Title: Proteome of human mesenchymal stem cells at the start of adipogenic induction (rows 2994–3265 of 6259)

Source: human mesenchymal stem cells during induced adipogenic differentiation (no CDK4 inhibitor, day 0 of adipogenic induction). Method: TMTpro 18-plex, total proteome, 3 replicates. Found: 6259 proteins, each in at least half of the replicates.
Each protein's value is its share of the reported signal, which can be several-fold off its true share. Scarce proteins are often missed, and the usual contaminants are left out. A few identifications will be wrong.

QRICH1 (Transcriptional regulator QRICH1): 76 ppm; SCAF8 (SR-related and CTD-associated factor 8): 76 ppm; MRPL27 (Large ribosomal subunit protein bL27m): 76 ppm; UBE2V1 (Ubiquitin-conjugating enzyme E2 variant 1): 76 ppm; MADD (MAP kinase-activating death domain protein): 76 ppm; CD81 (CD81 antigen): 76 ppm; USP16 (Ubiquitin carboxyl-terminal hydrolase 16): 75 ppm; DARS2 (Aspartate--tRNA ligase, mitochondrial): 75 ppm; CNOT3 (CCR4-NOT transcription complex subunit 3): 75 ppm; CYP2U1 (Cytochrome P450 2U1): 75 ppm.
IGFBP7 (Insulin-like growth factor-binding protein 7): 75 ppm; ADCY9 (Adenylate cyclase type 9): 75 ppm; TBCC (Tubulin-specific chaperone C): 75 ppm; PNPLA6 (Patatin-like phospholipase domain-containing protein 6): 75 ppm; PRCP (Lysosomal Pro-X carboxypeptidase): 75 ppm; CACNA2D1 (Voltage-dependent calcium channel subunit alpha-2/delta-1): 75 ppm; C18orf32 (UPF0729 protein C18orf32): 75 ppm; MRPL12 (Large ribosomal subunit protein bL12m): 75 ppm; CEP135 (Centrosomal protein of 135 kDa): 75 ppm; XRCC1 (DNA repair protein XRCC1): 75 ppm.
PPP2R5D (Serine/threonine-protein phosphatase 2A 56 kDa regulatory subunit delta isoform): 75 ppm; POMGNT1 (Protein O-linked-mannose beta-1,2-N-acetylglucosaminyltransferase 1): 75 ppm; KATNB1 (Katanin p80 WD40 repeat-containing subunit B1): 75 ppm; SRPX (Sushi repeat-containing protein SRPX): 75 ppm; DHRS4 (Dehydrogenase/reductase SDR family member 4): 75 ppm; ABAT (4-aminobutyrate aminotransferase, mitochondrial): 75 ppm; NPEPL1 (Probable aminopeptidase NPEPL1): 75 ppm; XPO6 (Exportin-6): 75 ppm; RMDN1 (Regulator of microtubule dynamics protein 1): 75 ppm; CFDP1 (Craniofacial development protein 1): 75 ppm.
STK4 (Serine/threonine-protein kinase 4): 75 ppm; NAA35 (N-alpha-acetyltransferase 35, NatC auxiliary subunit): 75 ppm; C2CD2 (C2 domain-containing protein 2): 75 ppm; MB21D2 (Nucleotidyltransferase MB21D2): 75 ppm; TCEAL4 (Transcription elongation factor A protein-like 4): 75 ppm; AKT1 (RAC-alpha serine/threonine-protein kinase): 74 ppm; MFN1 (Mitofusin-1): 74 ppm; SMG6 (Telomerase-binding protein EST1A): 74 ppm; TRAPPC12 (Trafficking protein particle complex subunit 12): 74 ppm; TMX3 (Protein disulfide-isomerase TMX3): 74 ppm.
ANKRD11 (Ankyrin repeat domain-containing protein 11): 74 ppm; DDX56 (Probable ATP-dependent RNA helicase DDX56): 74 ppm; MAGED1 (Melanoma-associated antigen D1): 74 ppm; MXRA7 (Matrix-remodeling-associated protein 7): 74 ppm; GPALPP1 (GPALPP motifs-containing protein 1): 74 ppm; NAA30 (N-alpha-acetyltransferase 30): 74 ppm; EHMT2 (Histone-lysine N-methyltransferase EHMT2): 74 ppm; ATL2 (Atlastin-2): 74 ppm; NADK2 (NAD kinase 2, mitochondrial): 74 ppm; NEDD4 (E3 ubiquitin-protein ligase NEDD4): 74 ppm.
SCML2 (Sex comb on midleg-like protein 2): 74 ppm; SMARCB1 (SWI/SNF-related matrix-associated actin-dependent regulator of chromatin subfamily B member 1): 74 ppm; PLIN4 (Perilipin-4): 74 ppm; SORT1 (Sortilin): 74 ppm; IFT74 (Intraflagellar transport protein 74 homolog): 74 ppm; PPIH (Peptidyl-prolyl cis-trans isomerase H): 73 ppm; OSBP2 (Oxysterol-binding protein 2): 73 ppm; ACY1 (Aminoacylase-1): 73 ppm; MAK16 (Protein MAK16 homolog): 73 ppm; PSMF1 (Proteasome inhibitor PI31 subunit): 73 ppm.
HAT1 (Histone acetyltransferase type B catalytic subunit): 73 ppm; CDH2 (Cadherin-2): 73 ppm; CPSF6 (Cleavage and polyadenylation specificity factor subunit 6): 73 ppm; KXD1 (KxDL motif-containing protein 1): 73 ppm; NUDT21 (Cleavage and polyadenylation specificity factor subunit 5): 73 ppm; PRAF2 (PRA1 family protein 2): 73 ppm; LSM3 (U6 snRNA-associated Sm-like protein LSm3): 73 ppm; ANKRD44 (Serine/threonine-protein phosphatase 6 regulatory ankyrin repeat subunit B): 73 ppm; NSMAF (Protein FAN): 73 ppm; SPTY2D1 (Protein SPT2 homolog): 73 ppm.
MFN2 (Mitofusin-2): 73 ppm; ZNF330 (Zinc finger protein 330): 73 ppm; MTMR6 (Phosphatidylinositol-3,5-bisphosphate 3-phosphatase MTMR6): 73 ppm; TTC17 (Tetratricopeptide repeat protein 17): 73 ppm; WDR81 (WD repeat-containing protein 81): 73 ppm; TBC1D10A (TBC1 domain family member 10A): 73 ppm; TEPSIN (AP-4 complex accessory subunit Tepsin): 73 ppm; CWC22 (Pre-mRNA-splicing factor CWC22 homolog): 73 ppm; CD2AP (CD2-associated protein): 73 ppm; WAC (WW domain-containing adapter protein with coiled-coil): 73 ppm.
FERMT1 (Fermitin family homolog 1): 73 ppm; PUM2 (Pumilio homolog 2): 73 ppm; CETN2 (Centrin-2): 73 ppm; ABCA12 (Glucosylceramide transporter ABCA12): 73 ppm; MED12 (Mediator of RNA polymerase II transcription subunit 12): 73 ppm; EBF1 (Transcription factor COE1): 73 ppm; ZCCHC9 (Zinc finger CCHC domain-containing protein 9): 72 ppm; TTC21B (Tetratricopeptide repeat protein 21B): 72 ppm; PRICKLE1 (Prickle-like protein 1): 72 ppm; PIR (Pirin): 72 ppm.
GCFC2 (Intron Large complex component GCFC2): 72 ppm; SIK3 (Serine/threonine-protein kinase SIK3): 72 ppm; TRAF2 (TNF receptor-associated factor 2): 72 ppm; CYB5B (Cytochrome b5 type B): 72 ppm; LANCL2 (LanC-like protein 2): 72 ppm; GSTZ1 (Maleylacetoacetate isomerase): 72 ppm; REV3L (DNA polymerase zeta catalytic subunit): 72 ppm; HERC6 (Probable E3 ubiquitin-protein ligase HERC6): 72 ppm; GLB1 (Beta-galactosidase): 72 ppm; AKNA (Microtubule organization protein AKNA): 72 ppm.
CEP250 (Centrosome-associated protein CEP250): 72 ppm; CSNK2A2 (Casein kinase II subunit alpha'): 72 ppm; MTX3 (Metaxin-3): 72 ppm; CEP128 (Centrosomal protein of 128 kDa): 72 ppm; ZNF207 (BUB3-interacting and GLEBS motif-containing protein ZNF207): 72 ppm; THOC1 (THO complex subunit 1): 72 ppm; ANKHD1 (Ankyrin repeat and KH domain-containing protein 1): 72 ppm; RMC1 (Regulator of MON1-CCZ1 complex): 72 ppm; BCAR1 (Breast cancer anti-estrogen resistance protein 1): 72 ppm; ISCU (Iron-sulfur cluster assembly enzyme ISCU): 72 ppm.
CAVIN2 (Caveolae-associated protein 2): 72 ppm; GTF2B (Transcription initiation factor IIB): 72 ppm; TENM3 (Teneurin-3): 71 ppm; MNAT1 (CDK-activating kinase assembly factor MAT1): 71 ppm; POLR3E (DNA-directed RNA polymerase III subunit RPC5): 71 ppm; ALKBH5 (RNA demethylase ALKBH5): 71 ppm; LYPLA2 (Acyl-protein thioesterase 2): 71 ppm; CHMP5 (Charged multivesicular body protein 5): 71 ppm; POLR1E (DNA-directed RNA polymerase I subunit RPA49): 71 ppm; UBL4A (Ubiquitin-like protein 4A): 71 ppm.
PAIP1 (Polyadenylate-binding protein-interacting protein 1): 71 ppm; CDK11B (Cyclin-dependent kinase 11B): 71 ppm; GIT2 (ARF GTPase-activating protein GIT2): 71 ppm; RAD21 (Double-strand-break repair protein rad21 homolog): 71 ppm; ATG2B (Autophagy-related protein 2 homolog B): 71 ppm; FBXO30 (F-box only protein 30): 71 ppm; STX2 (Syntaxin-2): 71 ppm; GAA (Lysosomal alpha-glucosidase): 71 ppm; WDR55 (WD repeat-containing protein 55): 71 ppm; GGCT (Gamma-glutamylcyclotransferase): 71 ppm.
KDM1A (Lysine-specific histone demethylase 1A): 71 ppm; SLC4A7 (Sodium bicarbonate cotransporter 3): 71 ppm; FAR1 (Fatty acyl-CoA reductase 1): 71 ppm; TRAPPC9 (Trafficking protein particle complex subunit 9): 71 ppm; CABIN1 (Calcineurin-binding protein cabin-1): 71 ppm; TACO1 (Translational activator of cytochrome c oxidase 1): 71 ppm; NPHP3 (Nephrocystin-3): 71 ppm; GGH (Gamma-glutamyl hydrolase): 71 ppm; GALK1 (Galactokinase): 71 ppm; ATG14 (Beclin 1-associated autophagy-related key regulator): 71 ppm.
FASTKD2 (FAST kinase domain-containing protein 2, mitochondrial): 71 ppm; POLR2D (DNA-directed RNA polymerase II subunit RPB4): 71 ppm; ACE (Angiotensin-converting enzyme): 71 ppm; MAPK9 (Mitogen-activated protein kinase 9): 71 ppm; HINT1 (Adenosine 5'-monophosphoramidase HINT1): 71 ppm; H2BC26 (Histone H2B type 3-B): 71 ppm; IQGAP2 (Ras GTPase-activating-like protein IQGAP2): 70 ppm; AP3M1 (AP-3 complex subunit mu-1): 70 ppm; MACO1 (Macoilin): 70 ppm; RRM2 (Ribonucleoside-diphosphate reductase subunit M2): 70 ppm.
BCKDHB (2-oxoisovalerate dehydrogenase subunit beta, mitochondrial): 70 ppm; STARD13 (StAR-related lipid transfer protein 13): 70 ppm; TCF25 (Ribosome quality control complex subunit TCF25): 70 ppm; B2M (Beta-2-microglobulin): 70 ppm; MAP2K3 (Dual specificity mitogen-activated protein kinase kinase 3): 70 ppm; DDX49 (Probable ATP-dependent RNA helicase DDX49): 70 ppm; CSGALNACT1 (Chondroitin sulfate N-acetylgalactosaminyltransferase 1): 70 ppm; CCDC186 (Coiled-coil domain-containing protein 186): 70 ppm; PTMS (Parathymosin): 70 ppm; EXOSC7 (Exosome complex component RRP42): 70 ppm.
HNRNPH2 (Heterogeneous nuclear ribonucleoprotein H2): 70 ppm; MRPL18 (Large ribosomal subunit protein uL18m): 70 ppm; MICALL2 (MICAL-like protein 2): 70 ppm; MLPH (Melanophilin): 70 ppm; PBXIP1 (Pre-B-cell leukemia transcription factor-interacting protein 1): 70 ppm; NDUFAF4 (NADH dehydrogenase [ubiquinone] 1 alpha subcomplex assembly factor 4): 70 ppm; TOPBP1 (DNA topoisomerase 2-binding protein 1): 69 ppm; BCAS3 (BCAS3 microtubule associated cell migration factor): 69 ppm; GADD45GIP1 (Large ribosomal subunit protein mL64): 69 ppm; GOLPH3 (Golgi phosphoprotein 3): 69 ppm.
NPIPB5 (Nuclear pore complex-interacting protein family member B5): 69 ppm; PPP4R2 (Serine/threonine-protein phosphatase 4 regulatory subunit 2): 69 ppm; PEBP1 (Phosphatidylethanolamine-binding protein 1): 69 ppm; UPF3A (Regulator of nonsense transcripts 3A): 69 ppm; DPY30 (Protein dpy-30 homolog): 69 ppm; HGF (Hepatocyte growth factor): 69 ppm; ATP6AP2 (Renin receptor): 69 ppm; RPTOR (Regulatory-associated protein of mTOR): 69 ppm; NECTIN2 (Nectin-2): 69 ppm; SLC44A1 (Choline transporter-like protein 1): 69 ppm.
CHD5 (Chromodomain-helicase-DNA-binding protein 5): 69 ppm; SRM (Spermidine synthase): 69 ppm; ENO2 (Gamma-enolase): 69 ppm; ULK3 (Serine/threonine-protein kinase ULK3): 69 ppm; PRKACB (cAMP-dependent protein kinase catalytic subunit beta): 69 ppm; ZFHX3 (Zinc finger homeobox protein 3): 69 ppm; ZNF687 (Zinc finger protein 687): 69 ppm; LOXL1 (Lysyl oxidase homolog 1): 69 ppm; CASP3 (Caspase-3): 68 ppm; C2CD5 (C2 domain-containing protein 5): 68 ppm.
CCDC50 (Coiled-coil domain-containing protein 50): 68 ppm; POLR2H (DNA-directed RNA polymerases I, II, and III subunit RPABC3): 68 ppm; NR3C1 (Glucocorticoid receptor): 68 ppm; FCHSD1 (F-BAR and double SH3 domains protein 1): 68 ppm; POFUT2 (GDP-fucose protein O-fucosyltransferase 2): 68 ppm; TRMT1 (tRNA (guanine(26)-N(2))-dimethyltransferase): 68 ppm; TBC1D13 (TBC1 domain family member 13): 68 ppm; XAB2 (Pre-mRNA-splicing factor SYF1): 68 ppm; SLC12A5 (Solute carrier family 12 member 5): 68 ppm; GCDH (Glutaryl-CoA dehydrogenase, mitochondrial): 68 ppm.
ISG20L2 (Interferon-stimulated 20 kDa exonuclease-like 2): 68 ppm; JMJD6 (Bifunctional arginine demethylase and lysyl-hydroxylase JMJD6): 68 ppm; SLC25A24 (Mitochondrial adenyl nucleotide antiporter SLC25A24): 68 ppm; ACOX3 (Peroxisomal acyl-coenzyme A oxidase 3): 68 ppm; TUBA4A (Tubulin alpha-4A chain): 68 ppm; GRN (Progranulin): 68 ppm; MRPS28 (Small ribosomal subunit protein bS1m): 68 ppm; HNRNPLL (Heterogeneous nuclear ribonucleoprotein L-like): 68 ppm; SLC9A1 (Sodium/hydrogen exchanger 1): 68 ppm; SMG9 (Nonsense-mediated mRNA decay factor SMG9): 68 ppm.
TRMT61B (tRNA (adenine(58)-N(1))-methyltransferase, mitochondrial): 68 ppm; WDR82 (WD repeat-containing protein 82): 68 ppm; GNS (N-acetylglucosamine-6-sulfatase): 68 ppm; SPIN1 (Spindlin-1): 68 ppm; ADA (Adenosine deaminase): 68 ppm; OFD1 (Centriole and centriolar satellite protein OFD1): 68 ppm; PAXBP1 (PAX3- and PAX7-binding protein 1): 68 ppm; DDAH2 (Putative hydrolase DDAH2): 68 ppm; VPS37B (Vacuolar protein sorting-associated protein 37B): 68 ppm; RALBP1 (RalA-binding protein 1): 68 ppm.
TMEM237 (Transmembrane protein 237): 68 ppm; RNF114 (E3 ubiquitin-protein ligase RNF114): 68 ppm; STX3 (Syntaxin-3): 68 ppm; MED17 (Mediator of RNA polymerase II transcription subunit 17): 68 ppm; LTBP2 (Latent-transforming growth factor beta-binding protein 2): 68 ppm; MRPL2 (Large ribosomal subunit protein uL2m): 67 ppm; ATP6V1H (V-type proton ATPase subunit H): 67 ppm; SZRD1 (SUZ RNA-binding domain-containing): 67 ppm; DYNC2LI1 (Cytoplasmic dynein 2 light intermediate chain 1): 67 ppm; ZYG11B (Protein zyg-11 homolog B): 67 ppm.
UROD (Uroporphyrinogen decarboxylase): 67 ppm; ELP4 (Elongator complex protein 4): 67 ppm; POLR3D (DNA-directed RNA polymerase III subunit RPC4): 67 ppm; WDR48 (WD repeat-containing protein 48): 67 ppm; INTS10 (Integrator complex subunit 10): 67 ppm; PLAUR (Urokinase plasminogen activator surface receptor): 67 ppm; CDK13 (Cyclin-dependent kinase 13): 67 ppm; RHOC (Rho-related GTP-binding protein RhoC): 67 ppm; INTS7 (Integrator complex subunit 7): 67 ppm; EIPR1 (EARP and GARP complex-interacting protein 1): 67 ppm.
POLR3C (DNA-directed RNA polymerase III subunit RPC3): 67 ppm; CSGALNACT2 (Chondroitin sulfate N-acetylgalactosaminyltransferase 2): 67 ppm; LEMD3 (Inner nuclear membrane protein Man1): 67 ppm; CAPN7 (Calpain-7): 67 ppm; HEMK2 (Methyltransferase HEMK2): 67 ppm; RAVER1 (Ribonucleoprotein PTB-binding 1): 67 ppm; CFAP97 (Cilia- and flagella-associated protein 97): 67 ppm; GSDME (Gasdermin-E): 67 ppm; CFAP410 (Cilia- and flagella-associated protein 410): 67 ppm; SMAD3 (Mothers against decapentaplegic homolog 3): 67 ppm.
OSGEP (tRNA N6-adenosine threonylcarbamoyltransferase): 67 ppm; NDUFB11 (NADH dehydrogenase [ubiquinone] 1 beta subcomplex subunit 11, mitochondrial): 67 ppm; SESTD1 (SEC14 domain and spectrin repeat-containing protein 1): 67 ppm; VPS13B (Intermembrane lipid transfer protein VPS13B): 67 ppm; MOB1B (MOB kinase activator 1B): 67 ppm; TEP1 (Telomerase protein component 1): 67 ppm; GIT1 (ARF GTPase-activating protein GIT1): 66 ppm; TBCA (Tubulin-specific chaperone A): 66 ppm; CDC40 (Pre-mRNA-processing factor 17): 66 ppm; BORCS6 (BLOC-1-related complex subunit 6): 66 ppm.
UBE2G2 (Ubiquitin-conjugating enzyme E2 G2): 66 ppm; MED15 (Mediator of RNA polymerase II transcription subunit 15): 66 ppm; MICU2 (Calcium uptake protein 2, mitochondrial): 66 ppm; DOCK9 (Dedicator of cytokinesis protein 9): 66 ppm; APOD (Apolipoprotein D): 66 ppm; ERCC2 (General transcription and DNA repair factor IIH helicase subunit XPD): 66 ppm; MAP7D3 (MAP7 domain-containing protein 3): 66 ppm; TNFRSF10B (Tumor necrosis factor receptor superfamily member 10B): 66 ppm; TRAPPC10 (Trafficking protein particle complex subunit 10): 66 ppm; HDAC1 (Histone deacetylase 1): 66 ppm.
MTMR14 (Phosphatidylinositol-3,5-bisphosphate 3-phosphatase MTMR14): 66 ppm; WIPF1 (WAS/WASL-interacting protein family member 1): 66 ppm.